Title: A0A287R1Y5 Uncharacterized protein in Hordeum vulgare

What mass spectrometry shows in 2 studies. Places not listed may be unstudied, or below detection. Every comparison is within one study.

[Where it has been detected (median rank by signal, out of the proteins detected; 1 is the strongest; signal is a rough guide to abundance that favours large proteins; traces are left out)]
  root [no. 910 of 1900 (1 study)]
  shoot [no. 1100 of 1800 (1 study)]
  root tip [no. 2500 of 3900 (1 study)]

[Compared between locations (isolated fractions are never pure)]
  shoot vs root, untreated — Hordeum vulgare — 1.6-fold lower (n=3)